Title: chmp2a (Charged multivesicular body protein 2a) in Danio rerio

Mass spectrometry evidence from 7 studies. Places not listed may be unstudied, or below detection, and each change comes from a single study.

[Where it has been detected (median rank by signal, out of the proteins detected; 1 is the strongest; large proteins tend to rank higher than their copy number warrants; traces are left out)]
* embryo	#1700 of 5700 (2 studies, 1500 to 1900)
* retina	#860 of 1300 (1 study)
* sperm	#2100 of 4700 (1 study)
* PAC2 cells	#2600 of 6400 (1 study)
* liver	#3400 of 5200 (1 study)
* larva	#3800 of 6000 (1 study)

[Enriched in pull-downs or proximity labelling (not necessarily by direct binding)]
* BONCAT (DBCO-agarose click) pull-downs from whole zebrafish larvae | AHA-labeled (4 mM, 48 h) vs unlabeled control | 26× (n=3)